## A0A287J4N7 (Ribosomal_S17_N domain-containing protein), Hordeum vulgare

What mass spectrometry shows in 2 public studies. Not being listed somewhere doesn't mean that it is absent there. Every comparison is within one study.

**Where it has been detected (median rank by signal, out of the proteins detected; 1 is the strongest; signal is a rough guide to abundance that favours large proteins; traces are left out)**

  root tip  no. 770 of 3900 (1 study)
  root  no. 580 of 1900 (1 study)

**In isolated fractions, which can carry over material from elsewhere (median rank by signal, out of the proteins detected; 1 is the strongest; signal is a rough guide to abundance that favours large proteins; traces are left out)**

  root tip, chromosome-depleted fraction  no. 210 of 4200 (1 study)
  root tip, chromosomes  no. 280 of 3400 (1 study)